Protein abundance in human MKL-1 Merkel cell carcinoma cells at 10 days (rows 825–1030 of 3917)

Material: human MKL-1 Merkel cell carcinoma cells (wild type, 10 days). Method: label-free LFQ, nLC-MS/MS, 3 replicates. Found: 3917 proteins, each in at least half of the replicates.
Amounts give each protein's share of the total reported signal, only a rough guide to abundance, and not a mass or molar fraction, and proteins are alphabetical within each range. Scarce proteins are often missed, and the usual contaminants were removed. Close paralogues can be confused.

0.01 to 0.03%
* AASDHPPT
* ACAD9
* ACIN1
* ACO1
* ACSL1
* ACTR1A
* ACTR2
* AGK
* AKR7A2
* ALDH3A2
* ALDH6A1
* ALDH9A1
* ANXA7
* AP1G1
* APRT
* ARCN1
* ARF4
* ARHGEF2
* ARPC4
* ASS1
* ATP5F1D
* ATP5MG
* ATP5PB
* ATP6V0A1
* ATXN2L
* BCLAF1
* BLVRA
* BUB3
* CAPN1
* CCAR1
* CD44
* CISD1
* CLTA
* CMAS
* CNBP
* COMT
* COPS3
* COQ8A
* CORO1C
* CORO2A
* COX4I1
* COX5A
* CPSF1
* CPT2
* CRKL
* CRTAP
* CTNNBL1
* CTNND1
* CTSD
* CUL3
* CUL4B
* CYFIP2
* DAZAP1
* DCTPP1
* DDT/DDTL
* DDX39A
* DIABLO
* DIAPH1
* DIS3
* DNMT1
* DYNC1I2
* EDC4
* EIF1
* EIF2B1
* EIF2S2
* EIF3D
* EIF3F
* EIF3I
* EIF4A2
* EIF4H
* EMC1
* EML4
* EPB41L3
* EPCAM
* FAM98B
* FKBP2
* FLOT2
* FTO
* FXR2
* GALK1
* GFM1
* GNAS
* GNB2
* GNG8
* GOLT1B
* GSPT1
* HINT2
* HSD17B12
* HSD17B4
* IARS2
* IDH1
* IGF2BP3
* ILKAP
* ILVBL
* IMPA1
* KIF1A
* KLC1
* LANCL1
* LIG3
* LSM8
* LTA4H
* MAP1S
* MAPT
* MOGS
* MRPL12
* MTA1
* MTCH1
* MTPN
* MYEF2
* NAE1
* NAXE
* NCAM1
* NCKAP1
* NDUFAB1
* NIPSNAP1
* NUCB1
* NUCB2
* NUP133
* NUP98
* NUTF2
* OCIAD1
* OCIAD2
* PABPN1
* PACSIN2
* PAFAH1B1
* PAFAH1B2
* PAK2
* PDCD6
* PEPD
* PFDN6
* PGRMC2
* PITPNB
* PLEKHA5
* PMPCB
* POGLUT3
* POLR2A
* POLR2B
* PPAT
* PPP1CC
* PPP5C
* PRP4K
* PRPF3
* PRPF31
* PRXL2A
* PSMB7
* PSMD12
* PSMD4
* PSMD7
* PSME3
* PTPN11
* RAB5C
* RAD50
* RAVER1
* RBM3
* RNPEP
* RPRD1B
* RPS18
* RPS21
* SAFB
* SAMM50
* SART1
* SCRN1
* SEC13
* SEPTIN9
* SF1
* SHMT1
* SLC25A10
* SLC2A1
* SMARCA4
* SNU13
* SPAG9
* SPCS2
* SRP54
* SRPK1
* SRSF10
* SRSF11
* STAM
* STT3B
* SUB1
* SURF4
* SYMPK
* TBCD
* THRAP3
* TIA1
* TIMM50
* TKFC
* TMED9
* TMEM33
* TMX3
* TMX4
* TRA2B
* TRIM25
* TWF2
* U2SURP
* UBE2D3/UBE2D2
* UBE2L3/UBE2L5
* UBE2O
* UBQLN1
* UBXN7
* UCHL5
* UFL1
* USP9X/USP9Y
* VAPB
* VBP1
* WBP11
* YBX1